Znf365 – Protein ZNF365 in Mus musculus

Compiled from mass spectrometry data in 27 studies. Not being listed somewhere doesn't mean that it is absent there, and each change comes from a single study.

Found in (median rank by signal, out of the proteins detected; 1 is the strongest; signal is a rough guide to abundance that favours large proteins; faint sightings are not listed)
• striatum | rank 3000 of 8300 (2 studies, 1700 to 4300)
• prefrontal cortex | rank 3500 of 6300 (2 studies, 3300 to 3700)
• hippocampus | rank 3700 of 6200 (6 studies, 2800 to 4400)
• brain | rank 4100 of 6600 (7 studies, 2300 to 4800)
• kidney | rank 5200 of 11000 (1 study)
• liver | rank 5600 of 11000 (1 study)
• cerebral cortex | rank 4600 of 6900 (4 studies, 2700 to 5100)

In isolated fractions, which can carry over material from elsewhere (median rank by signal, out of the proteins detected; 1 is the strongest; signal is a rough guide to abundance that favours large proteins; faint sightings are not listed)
• striatum, synaptosomes | rank 1500 of 7800 (1 study)

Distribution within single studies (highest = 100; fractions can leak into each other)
• brain 100, kidney 60, liver 48

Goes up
• 4 weeks vs 1 week of age, in brain of C57BL/6J mice: 3.7-fold (n=9)

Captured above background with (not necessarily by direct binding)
• APEX2-CDK3 proximity labeling vs control AAV, in biotin-phenol proximity-labeled streptavidin pull-downs from AAV-infected primary mouse cortical neurons: quantified only in APEX2-CDK3 (n=3)
• Homer1 intrabody-TurboID vs control TurboID, in biotinylated proteins captured from hippocampal CA1 pyramidal neurons of mice: 3.5-fold (n=4)
• PSD-targeted TurboID vs no TurboID, in streptavidin pull-downs from somatosensory cortex of Tlx3-Cre mice (layer 5 IT neurons): quantified only in Tlx3 PSD (n=2)

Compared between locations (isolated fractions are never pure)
• cerebellum vs frontal cortex, in Mus musculus: quantified only in Frontal cortex (n=8)
• kidney vs brain, in Mus musculus: 1.7-fold lower (n=2)
• liver vs brain, in Mus musculus: 2.1-fold lower (n=2)

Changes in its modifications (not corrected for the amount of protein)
• S139 phosphorylation (Q8BG89): high KCl (56 mM, 5 min) vs low KCl (5.6 mM, 5 min), in cultured hippocampal neurons from mouse embryos (DIV21): 1.8-fold higher (n=4)
• S346 phosphorylation (Q8BG89): TrkC D240A;D242A knock-in vs wild type, in cortex of 4-6 week-old mice: 1.4-fold higher (n=4)
• S370 phosphorylation (Q8BG89): TrkC D240A;D242A knock-in vs wild type, in cortex of 4-6 week-old mice: 1.4-fold lower (n=4)
• S370 phosphorylation (Q8BG89): pilocarpine-induced status epilepticus vs mock treatment, both 24 h after, diazepam given to both, in hippocampus of adult male C57BL/6N mice: 1.4-fold lower (n=4)
• S387 phosphorylation (Q8BG89): TrkC D240A;D242A knock-in vs wild type, in cortex of 4-6 week-old mice: 1.4-fold higher (n=4)